Subcellular locations of proteins in undifferentiated human SGBS preadipocytes (1 to 347 of 2776)

SGBS cells are human adipocyte precursors from the adipose tissue of an infant with Simpson–Golabi–Behmel syndrome, and they can be driven to become white adipocytes. These cells were taken before differentiation was induced. Their organelles were separated on a density gradient, proteins were measured in each fraction, and each protein was assigned to a compartment by comparing its gradient profile with those of organelle marker proteins.

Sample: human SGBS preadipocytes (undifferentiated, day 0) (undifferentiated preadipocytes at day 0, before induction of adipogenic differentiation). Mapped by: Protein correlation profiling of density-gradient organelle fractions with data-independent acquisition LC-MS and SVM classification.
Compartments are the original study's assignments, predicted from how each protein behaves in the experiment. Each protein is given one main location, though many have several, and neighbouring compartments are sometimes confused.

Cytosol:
A0A0B4J2A0 (Sedoheptulokinase)
A0A1B0GVI7 (Aryl hydrocarbon receptor)
A0A286YET3 (GDPGP1-like N-terminal domain-containing protein)
A0A2R8Y455 (COMM domain-containing protein)
A0A2R8YDQ0 (Vacuolar protein sorting-associated protein 33B)
A0A3B3IRV1 (Histone deacetylase 8)
A0A3B3ITS5 (DNA polymerase alpha subunit B)
AACS (Acetoacetyl-CoA synthetase) [Q86V21]
AAGAB (Alpha- and gamma-adaptin-binding protein p34) [Q6PD74]
AAK1 (AP2-associated protein kinase 1) [A0A096LP25]
AAMDC (Mth938 domain-containing protein) [Q9H7C9]
AAMP (Angio-associated migratory cell protein) [Q13685]
AARS1 (Alanine--tRNA ligase, cytoplasmic) [P49588]
AARSD1 (Alanyl-tRNA editing protein Aarsd1) [Q9BTE6]
AASDHPPT (L-aminoadipate-semialdehyde dehydrogenase-phosphopantetheinyl transferase) [Q9NRN7]
ABCF3 (ATP-binding cassette sub-family F member 3) [Q9NUQ8]
ABHD14A-ACY1 (Aminoacylase-1) [A0A1B0GW23]
ABHD14B (Putative protein-lysine deacylase ABHD14B) [Q96IU4]
ABI1 (Abl interactor 1) [A0A0A0MRT6]
ABI2 (Abl interactor 2) [A0A0C4DG21]
ABL1 (Tyrosine-protein kinase ABL1) [P00519]
ABLIM2 (Actin-binding LIM protein 2) [Q6H8Q1]
ABR (Active breakpoint cluster region-related protein) [A0A0G2JQ41]
ABRAXAS2 (BRISC complex subunit Abraxas 2) [Q15018]
ACAD10 (Acyl-CoA dehydrogenase family member 10) [Q6JQN1]
ACAP2 (Arf-GAP with coiled-coil, ANK repeat and PH domain-containing protein 2) [Q15057]; UniProt's location: cell membrane and endosome membrane
ACAT2 (Acetyl-CoA acetyltransferase, cytosolic) [Q9BWD1]
ACBD3 (Golgi resident protein GCP60) [Q9H3P7]; UniProt's location: Golgi and mitochondrion
ACBD6 (Acyl-CoA-binding domain-containing protein 6) [Q9BR61]
ACO1 (Cytoplasmic aconitate hydratase) [P21399]
ACOT7 (Cytosolic acyl coenzyme A thioester hydrolase) [O00154]
ACOX2 (Peroxisomal acyl-coenzyme A oxidase 2) [Q99424]; UniProt's location: peroxisome
ACP1 (Low molecular weight phosphotyrosine protein phosphatase) [P24666]
ACSL1 (Long-chain-fatty-acid--CoA ligase 1) [P33121]; UniProt's location: mitochondrion and peroxisome
ACSS2 (Acetyl-coenzyme A synthetase, cytoplasmic) [Q9NR19]
ACTA2 (Actin, aortic smooth muscle) [P62736]
ACTN1 (Alpha-actinin-1) [P12814]
ACTN2 (F-actin cross-linking protein) [A0A494C060]
ACTN4 (Alpha-actinin-4) [O43707]
ACTR3 (Actin-related protein 3) [P61158]
ACTR8 (Actin-related protein 8) [Q9H981]; UniProt's location: nucleus and chromosome
ACVR2A (Activin receptor type-2A) [P27037]; UniProt's location: cell membrane
ACYP1 (Acylphosphatase-1) [P07311]
ACYP2 (Acylphosphatase-2) [P14621]
ADD1 (Alpha-adducin) [P35611]
ADGRL4 (Adhesion G protein-coupled receptor L4) [A0A1W2PP07]
ADH5 (Alcohol dehydrogenase class-3) [P11766]
ADI1 (Acireductone dioxygenase) [Q9BV57]
ADISSP (Adipose-secreted signaling protein) [Q9GZN8]; UniProt's location: secreted
ADK (Adenosine kinase) [P55263]
ADPRH (ADP-ribosylhydrolase ARH1) [P54922]
ADPRM (Manganese-dependent ADP-ribose/CDP-alcohol diphosphatase) [Q3LIE5]
ADSS1 (Adenylosuccinate synthetase isozyme 1) [Q8N142]
ADSS2 (Adenylosuccinate synthetase isozyme 2) [P30520]
AGAP3 (Arf-GAP with GTPase, ANK repeat and PH domain-containing protein 3) [Q96P47]
AGFG1 (Arf-GAP domain and FG repeat-containing protein 1) [P52594]
AHCY (Adenosylhomocysteinase) [P23526]
AHCYL1 (S-adenosylhomocysteine hydrolase-like protein 1) [O43865]
AHCYL2 (Adenosylhomocysteinase 3) [Q96HN2]
AHNAK2 (Protein AHNAK2) [Q8IVF2]; UniProt's location: nucleus
AHSA1 (Activator of 90 kDa heat shock protein ATPase homolog 1) [O95433]
AIDA (Axin interactor, dorsalization-associated protein) [Q96BJ3]
AIP (AH receptor-interacting protein) [O00170]
AK1 (Adenylate kinase isoenzyme 1) [P00568]
AKAP10 (A-kinase anchor protein 10, mitochondrial) [O43572]
AKAP12 (A-kinase anchor protein 12) [Q02952]
AKR1A1 (Aldo-keto reductase family 1 member A1) [P14550]
AKR1B1 (Aldo-keto reductase family 1 member B1) [P15121]
AKR1B10 (Aldo-keto reductase family 1 member B10) [O60218]; UniProt's location: lysosome and secreted
AKR1C3 (Aldo-keto reductase family 1 member C3) [A0A0A0MSS8]
AKR7A2 (Aflatoxin B1 aldehyde reductase member 2) [O43488]
AKT1 (RAC-alpha serine/threonine-protein kinase) [P31749]
AKT1S1 (Proline-rich AKT1 substrate 1) [Q96B36]
AKT2 (RAC-beta serine/threonine-protein kinase) [P31751]
AKT3 (non-specific serine/threonine protein kinase) [A0A5F9ZHU3]
AKTIP (AKT-interacting protein) [Q9H8T0]
ALDH1A3 (Retinaldehyde dehydrogenase 3) [P47895]
ALDOA (Fructose-bisphosphate aldolase A) [P04075]
ALDOC (Fructose-bisphosphate aldolase C) [P09972]
ALS2 (Alsin) [Q96Q42]
AMD1 (adenosylmethionine decarboxylase) [A0A5F9ZHD5]
AMPD3 (AMP deaminase 3) [Q01432]
AMPH (Amphiphysin) [P49418]
ANKRD13A (Ankyrin repeat domain-containing protein 13A) [Q8IZ07]; UniProt's location: cell membrane and late endosome
ANKRD39 (Ankyrin repeat domain-containing protein 39) [Q53RE8]
ANKRD40 (Ankyrin repeat domain-containing protein 40) [Q6AI12]
ANKRD52 (Serine/threonine-protein phosphatase 6 regulatory ankyrin repeat subunit C) [Q8NB46]
ANKRD54 (Ankyrin repeat domain-containing protein 54) [Q6NXT1]
ANXA1 (Annexin A1) [P04083]
ANXA11 (Annexin A11) [P50995]
ANXA2 (Annexin A2) [P07355]; UniProt's location: secreted and extracellular space
ANXA3 (Annexin A3) [P12429]
ANXA4 (Annexin A4) [P09525]; UniProt's location: zymogen granule membrane
ANXA5 (Annexin A5) [P08758]
ANXA6 (Annexin A6) [P08133]
ANXA7 (Annexin A7) [P20073]
ANXA8L1 (Annexin) [A0A075B752]
AOX1 (Aldehyde oxidase) [Q06278]
AP3S1 (AP-3 complex subunit sigma-1) [Q92572]
AP4M1 (AP-4 complex subunit mu-1) [O00189]; UniProt's location: Golgi and early endosome
AP5M1 (AP-5 complex subunit mu-1) [Q9H0R1]
AP5Z1 (AP-5 complex subunit zeta-1) [O43299]
APAF1 (Apoptotic protease-activating factor 1) [O14727]
APBA3 (Amyloid-beta A4 precursor protein-binding family A member 3) [O96018]
APBB1 (Amyloid beta precursor protein binding family B member 1) [A0A075B7G8]
APBB1IP (Amyloid beta A4 precursor protein-binding family B member 1-interacting protein) [Q7Z5R6]
APBB2 (Amyloid beta precursor protein binding family B member 2) [Q92870]; UniProt's location: endoplasmic reticulum and Golgi
APC (Adenomatous polyposis coli protein) [A0A2Q2SV78]
APEH (Acylamino-acid-releasing enzyme) [P13798]
APIP (Methylthioribulose-1-phosphate dehydratase) [Q96GX9]
APPBP2 (Amyloid protein-binding protein 2) [Q92624]
APPL2 (DCC-interacting protein 13-beta) [Q8NEU8]
APRT (Adenine phosphoribosyltransferase) [P07741]
ARAF (Serine/threonine-protein kinase A-Raf) [P10398]
ARAP1 (Arf-GAP with Rho-GAP domain, ANK repeat and PH domain-containing protein 1) [Q96P48]
ARF3 (ADP-ribosylation factor 3) [P61204]
ARF4 (ADP-ribosylation factor 4) [P18085]; UniProt's location: Golgi and membrane
ARF5 (ADP-ribosylation factor 5) [P84085]
ARF6 (ADP-ribosylation factor 6) [P62330]
ARFGAP1 (ADP-ribosylation factor GTPase-activating protein 1) [Q8N6T3]
ARFGAP2 (ADP-ribosylation factor GTPase-activating protein 2) [Q8N6H7]
ARFGAP3 (ADP-ribosylation factor GTPase-activating protein 3) [Q9NP61]
ARFIP1 (Arfaptin-1) [P53367]; UniProt's location: Golgi
ARFIP2 (ADP ribosylation factor interacting protein 2) [A0A087X1E4]
ARHGAP1 (Rho GTPase-activating protein 1) [Q07960]
ARHGAP12 (Rho GTPase-activating protein 12) [Q8IWW6]
ARHGAP18 (Rho GTPase-activating protein 18) [Q8N392]
ARHGAP29 (Rho GTPase-activating protein 29) [Q52LW3]
ARHGAP31 (Rho GTPase-activating protein 31) [Q2M1Z3]; UniProt's location: cell projection and lamellipodium
ARHGAP35 (Rho GTPase-activating protein 35) [Q9NRY4]
ARHGDIA (Rho GDP-dissociation inhibitor 1) [P52565]
ARHGDIB (Rho GDP-dissociation inhibitor 2) [P52566]
ARHGEF1 (Rho guanine nucleotide exchange factor 1) [Q92888]
ARHGEF10 (Rho guanine nucleotide exchange factor 10) [O15013]
ARHGEF10L (Rho guanine nucleotide exchange factor 10-like protein) [Q5VXI4]
ARHGEF40 (Rho guanine nucleotide exchange factor 40) [Q8TER5]
ARK2N (Protein ARK2N) [Q96B23]; UniProt's location: nucleus
ARL1 (ADP-ribosylation factor-like protein 1) [P40616]; UniProt's location: Golgi and membrane
ARL3 (ADP-ribosylation factor-like protein 3) [P36405]
ARL6 (ADP-ribosylation factor-like protein 6) [Q9H0F7]
ARMC6 (Armadillo repeat-containing protein 6) [Q6NXE6]
ARMH3 (Armadillo-like helical domain-containing protein 3) [Q5T2E6]
ARMT1 (Damage-control phosphatase ARMT1) [Q9H993]
ARPC1A (Actin-related protein 2/3 complex subunit 1A) [Q92747]
ARPC3 (Actin-related protein 2/3 complex subunit 3) [O15145]
ARPC4 (Actin-related protein 2/3 complex subunit 4) [P59998]
ARPC5 (Actin-related protein 2/3 complex subunit 5) [O15511]
ARPC5L (Actin-related protein 2/3 complex subunit 5-like protein) [Q9BPX5]
ARPP19 (cAMP-regulated phosphoprotein 19) [P56211]
ARRB1 (Beta-arrestin-1) [P49407]
ASAP2 (Arf-GAP with SH3 domain, ANK repeat and PH domain-containing protein 2) [O43150]
ASAP3 (Arf-GAP with SH3 domain, ANK repeat and PH domain-containing protein 3) [Q8TDY4]
ASL (Argininosuccinate lyase) [P04424]
ASMTL (Probable bifunctional dTTP/UTP pyrophosphatase/methyltransferase protein) [O95671]
ASNS (Asparagine synthetase [glutamine-hydrolyzing]) [P08243]
ASPSCR1 (Tether containing UBX domain for GLUT4) [Q9BZE9]
ASS1 (Argininosuccinate synthase) [P00966]
ATE1 (Arginyl-tRNA--protein transferase 1) [O95260]
ATG101 (Autophagy-related protein 101) [Q9BSB4]
ATG13 (Autophagy-related protein 13) [O75143]
ATG16L1 (Autophagy-related protein 16-1) [Q676U5]
ATG2B (Autophagy-related protein 2 homolog B) [Q96BY7]; UniProt's location: preautophagosomal structure membrane and lipid droplet
ATG3 (Ubiquitin-like-conjugating enzyme ATG3) [Q9NT62]
ATG4B (Cysteine protease ATG4B) [Q9Y4P1]
ATG5 (Autophagy protein 5) [Q9H1Y0]
ATG7 (Ubiquitin-like modifier-activating enzyme ATG7) [O95352]
ATIC (Bifunctional purine biosynthesis protein ATIC) [P31939]
ATOX1 (Copper transport protein ATOX1) [O00244]
ATP6V1C1 (V-type proton ATPase subunit C 1) [P21283]
ATP6V1E1 (V-type proton ATPase subunit E 1) [P36543]
ATP6V1G1 (V-type proton ATPase subunit G 1) [O75348]; UniProt's location: apical cell membrane
AVEN (Cell death regulator Aven) [Q9NQS1]; UniProt's location: endomembrane system
AVL9 (Late secretory pathway protein AVL9 homolog) [Q8NBF6]; UniProt's location: recycling endosome and membrane
AZI2 (5-azacytidine-induced protein 2) [Q9H6S1]
BACC1 (BPTF-associated chromatin complex component 1) [Q8IXM2]; UniProt's location: nucleus
BACH1 (Transcription regulator protein BACH1) [O14867]; UniProt's location: nucleus
BAG3 (BAG family molecular chaperone regulator 3) [O95817]
BAG4 (BAG family molecular chaperone regulator 4) [O95429]
BAX (Apoptosis regulator BAX) [Q07812]
BBS1 (BBSome complex member BBS1) [Q8NFJ9]
BCAR1 (Breast cancer anti-estrogen resistance protein 1) [P56945]
BCAR3 (Breast cancer anti-estrogen resistance protein 3) [O75815]
BCAS3 (BCAS3 microtubule associated cell migration factor) [Q9H6U6]
BCAT1 (Branched-chain-amino-acid aminotransferase, cytosolic) [P54687]
BCL10 (B-cell lymphoma/leukemia 10) [A0A087WWW9]
BDH2 (Dehydrogenase/reductase SDR family member 6) [Q9BUT1]
BECN1 (Beclin-1) [Q14457]
BICC1 (Protein bicaudal C homolog 1) [Q9H694]
BID (BH3-interacting domain death agonist) [P55957]
BIN1 (Myc box-dependent-interacting protein 1) [O00499]
BIN3 (Bridging integrator 3) [Q9NQY0]
BLOC1S3 (Biogenesis of lysosome-related organelles complex 1 subunit 3) [Q6QNY0]
BLOC1S4 (Biogenesis of lysosome-related organelles complex 1 subunit 4) [Q9NUP1]
BLOC1S5 (Biogenesis of lysosome-related organelles complex 1 subunit 5) [Q8TDH9]
BLVRA (Biliverdin reductase A) [P53004]
BLVRB (Flavin reductase (NADPH)) [P30043]
BOD1 (Biorientation of chromosomes in cell division protein 1) [Q96IK1]
BOD1L1 (Biorientation of chromosomes in cell division protein 1-like 1) [Q8NFC6]; UniProt's location: chromosome
BOLA2-SMG1P6 (BOLA2-SMG1P6 readthrough) [A0A087WZT3]
BPNT1 (3'(2'),5'-bisphosphate nucleotidase 1) [O95861]
BRAF (non-specific serine/threonine protein kinase) [A0A2R8Y8E0]
BRCC3 (Lys-63-specific deubiquitinase BRCC36) [P46736]
BRK1 (Protein BRICK1) [Q8WUW1]
BTF3L4 (Transcription factor BTF3 homolog 4) [Q96K17]
BZW2 (eIF5-mimic protein 1) [Q9Y6E2]
C11orf54 (Ester hydrolase C11orf54) [Q9H0W9]
C11orf68 (UPF0696 protein C11orf68) [Q9H3H3]
C15orf38-AP3S2 (Arpin) [A0A0A6YYH1]
C19orf12 (Protein C19orf12) [Q9NSK7]
C1orf198 (Uncharacterized protein C1orf198) [Q9H425]
C1orf50 (Uncharacterized protein C1orf50) [Q9BV19]
C2orf69 (Mitochondrial protein C2orf69) [Q8N8R5]; UniProt's location: mitochondrion
C3orf38 (Uncharacterized protein C3orf38) [Q5JPI3]
C7orf25 (UPF0415 protein C7orf25) [Q9BPX7]
CA12 (Carbonic anhydrase 12) [O43570]; UniProt's location: membrane and cell membrane
CA13 (Carbonic anhydrase 13) [Q8N1Q1]
CACUL1 (CDK2-associated and cullin domain-containing protein 1) [Q86Y37]
CACYBP (Calcyclin-binding protein) [Q9HB71]
CALCOCO2 (Calcium-binding and coiled-coil domain-containing protein 2) [Q13137]
CAMK1 (Calcium/calmodulin-dependent protein kinase type 1) [Q14012]
CAMK2D (Calcium/calmodulin-dependent protein kinase type II subunit delta) [Q13557]; UniProt's location: cell membrane and sarcolemma
CAMKK2 (Calcium/calmodulin-dependent protein kinase kinase 2) [Q96RR4]
CAMSAP1 (Calmodulin-regulated spectrin-associated protein 1) [Q5T5Y3]
CAND1 (Cullin-associated NEDD8-dissociated protein 1) [Q86VP6]
CAND2 (Cullin-associated NEDD8-dissociated protein 2) [O75155]; UniProt's location: nucleus
CAPG (Macrophage-capping protein) [P40121]
CAPN1 (Calpain-1 catalytic subunit) [P07384]
CAPN2 (Calpain-2 catalytic subunit) [P17655]
CAPNS1 (Calpain small subunit 1) [A0A0C4DGQ5]
CAPNS2 (Calpain small subunit 2) [Q96L46]
CAPRIN2 (Caprin-2) [Q6IMN6]
CARD11 (Caspase recruitment domain-containing protein 11) [Q9BXL7]
CARD16 (Caspase recruitment domain-containing protein 16) [Q5EG05]
CARM1 (Histone-arginine methyltransferase CARM1) [Q86X55]
CARS1 (Cysteine--tRNA ligase, cytoplasmic) [P49589]
CASKIN2 (Caskin-2) [Q8WXE0]
CASP1 (Caspase-1) [P29466]
CASP10 (Caspase-10) [Q92851]
CASP2 (Caspase-2) [P42575]
CASP3 (Caspase-3) [P42574]
CASP4 (Caspase-4) [P49662]
CASP6 (Caspase-6) [P55212]
CASP7 (Caspase-7) [P55210]
CBFB (Core-binding factor subunit beta) [Q13951]; UniProt's location: nucleus
CBL (E3 ubiquitin-protein ligase CBL) [A0A0U1RQX8]
CBLL1 (E3 ubiquitin-protein ligase Hakai) [Q75N03]
CBR1 (Carbonyl reductase [NADPH] 1) [P16152]
CBR3 (Carbonyl reductase [NADPH] 3) [O75828]
CBX5 (Chromobox protein homolog 5) [P45973]; UniProt's location: nucleus and chromosome
CC2D1A (Coiled-coil and C2 domain-containing protein 1A) [Q6P1N0]
CC2D1B (Coiled-coil and C2 domain-containing protein 1B) [Q5T0F9]; UniProt's location: nucleus
CCDC186 (Coiled-coil domain-containing protein 186) [Q7Z3E2]
CCDC25 (Coiled-coil domain-containing protein 25) [Q86WR0]; UniProt's location: cell membrane and endomembrane system
CCDC43 (Coiled-coil domain-containing protein 43) [Q86WV7]
CCDC50 (Coiled-coil domain-containing protein 50) [Q8IVM0]
CCDC6 (Coiled-coil domain-containing protein 6) [Q16204]
CCDC88A (Girdin) [Q3V6T2]
CCDC9 (Coiled-coil domain containing 9) [A0A2R8Y4Z8]
CCDC91 (Coiled-coil domain-containing protein 91) [Q7Z6B0]; UniProt's location: membrane and Golgi
CCDC97 (Coiled-coil domain-containing protein 97) [Q96F63]; UniProt's location: nucleus
CCND1 (G1/S-specific cyclin-D1) [P24385]
CCNDBP1 (Cyclin-D1-binding protein 1) [O95273]
CCS (Copper chaperone for superoxide dismutase) [O14618]
CDAN1 (Codanin-1) [Q8IWY9]
CDC123 (Translation initiation factor eIF2 assembly protein) [O75794]
CDC34 (Ubiquitin-conjugating enzyme E2 R1) [P49427]
CDC37 (Hsp90 co-chaperone Cdc37) [Q16543]
CDC37L1 (Hsp90 co-chaperone Cdc37-like 1) [Q7L3B6]
CDC42 (Cell division control protein 42 homolog) [P60953]
CDC42EP3 (Cdc42 effector protein 3) [Q9UKI2]
CDK14 (Cyclin-dependent kinase 14) [O94921]
CDK2 (Cyclin-dependent kinase 2) [P24941]
CDK4 (Cyclin-dependent kinase 4) [P11802]
CDK5 (Cyclin-dependent kinase 5) [Q00535]
CDK6 (Cyclin-dependent kinase 6) [Q00534]
CDKN1B (Cyclin-dependent kinase inhibitor 1B) [P46527]
CDKN2A (Cyclin-dependent kinase inhibitor 2A) [P42771]
CDR2L (Cerebellar degeneration-related protein 2-like) [Q86X02]
CEP97 (Centrosomal protein of 97 kDa) [Q8IW35]
CFL1 (Cofilin-1) [P23528]
CHD1L (Chromodomain-helicase-DNA-binding protein 1-like) [Q86WJ1]; UniProt's location: nucleus and chromosome
CHKA (Choline kinase alpha) [P35790]
CHML (Rab proteins geranylgeranyltransferase component A 2) [P26374]
CHMP1A (Charged multivesicular body protein 1A) [A0A6Q8PF35]
CHMP4B (Charged multivesicular body protein 4b) [Q9H444]
CHMP7 (Charged multivesicular body protein 7) [Q8WUX9]
CHRDL1 (Chordin-like protein 1) [Q9BU40]; UniProt's location: secreted
CHUK (Inhibitor of nuclear factor kappa-B kinase subunit alpha) [O15111]
CIAO1 (Probable cytosolic iron-sulfur protein assembly protein CIAO1) [O76071]
CIAO3 (Cytosolic iron-sulfur assembly component 3) [Q9H6Q4]
CIAPIN1 (Anamorsin) [Q6FI81]
CKB (Creatine kinase B-type) [P12277]
CKS1B (Cyclin-dependent kinases regulatory subunit 1) [P61024]
CKS2 (Cyclin-dependent kinases regulatory subunit 2) [P33552]
CLASP2 (CLIP-associating protein 2) [O75122]
CLEC16A (Protein CLEC16A) [Q2KHT3]; UniProt's location: endosome membrane and lysosome
CLIC1 (Chloride intracellular channel protein 1) [O00299]
CLIC3 (Chloride intracellular channel protein 3) [O95833]
CLIP1 (CAP-Gly domain-containing linker protein 1) [P30622]
CLNS1A (Methylosome subunit pICln) [P54105]
CLTB (Clathrin light chain B) [P09497]
CMBL (Carboxymethylenebutenolidase homolog) [Q96DG6]
CMIP (C-Maf-inducing protein) [Q8IY22]
CMPK1 (UMP-CMP kinase) [P30085]
CNDP2 (Cytosolic non-specific dipeptidase) [Q96KP4]
CNN2 (Calponin-2) [Q99439]
CNN3 (Calponin-3) [Q15417]
CNOT10 (CCR4-NOT transcription complex subunit 10) [Q9H9A5]
CNRIP1 (CB1 cannabinoid receptor-interacting protein 1) [Q96F85]
COASY (Bifunctional coenzyme A synthase) [Q13057]
COG1 (Conserved oligomeric Golgi complex subunit 1) [Q8WTW3]; UniProt's location: Golgi
COG3 (Conserved oligomeric Golgi complex subunit 3) [Q96JB2]; UniProt's location: Golgi
COG7 (Conserved oligomeric Golgi complex subunit 7) [P83436]; UniProt's location: Golgi
COG8 (Conserved oligomeric Golgi complex subunit 8) [Q96MW5]; UniProt's location: Golgi
COL5A3 (Collagen alpha-3(V) chain) [P25940]; UniProt's location: secreted and extracellular space
COMMD4 (COMM domain-containing protein 4) [Q9H0A8]
COPRS (Coordinator of PRMT5 and differentiation stimulator) [Q9NQ92]; UniProt's location: nucleus
COQ8A (Atypical kinase COQ8A, mitochondrial) [Q8NI60]; UniProt's location: mitochondrion
CORO1A (Coronin-1A) [P31146]
COTL1 (Coactosin-like protein) [Q14019]
CPNE1 (Copine-1) [Q99829]
CPNE3 (Copine-3) [O75131]
CPPED1 (Serine/threonine-protein phosphatase CPPED1) [Q9BRF8]
CRABP2 (Cellular retinoic acid-binding protein 2) [P29373]
CRADD (Death domain-containing protein CRADD) [P78560]
CRIP1 (Cysteine-rich protein 1) [P50238]
CRIP2 (Cysteine-rich protein 2) [P52943]
CRK (Adapter molecule crk) [P46108]
CRKL (Crk-like protein) [P46109]
CRLF3 (Cytokine receptor-like factor 3) [Q8IUI8]
CRTC1 (CREB-regulated transcription coactivator 1) [Q6UUV9]
CRTC2 (CREB-regulated transcription coactivator 2) [Q53ET0]
CRYL1 (L-gulonate 3-dehydrogenase) [A0A2R8Y4K2]
CSE1L (Exportin-2) [P55060]
CSK (Tyrosine-protein kinase CSK) [P41240]
CSNK1D (Casein kinase I isoform delta) [P48730]
CSRP1 (Cysteine and glycine-rich protein 1) [P21291]; UniProt's location: nucleus
CSTB (Cystatin-B) [P04080]
CTH (Cystathionine gamma-lyase) [P32929]
CTPS1 (CTP synthase 1) [P17812]
CTPS2 (CTP synthase 2) [Q9NRF8]
CTTN (Src substrate cortactin) [Q14247]
CTU2 (Cytoplasmic tRNA 2-thiolation protein 2) [Q2VPK5]
CUEDC1 (CUE domain-containing protein 1) [Q9NWM3]
CUL2 (Cullin-2) [A0A0A0MTN0]
CUL5 (Cullin-5) [Q93034]; UniProt's location: nucleus
CUTA (Protein CutA) [O60888]

Lysosome calls include classic residents such as CD68, LIPA, NPC1, GLMP and TMEM192, and RNA-processing factors such as NUDT21, EXOSC3 and SNRPD3 fall in the nucleus.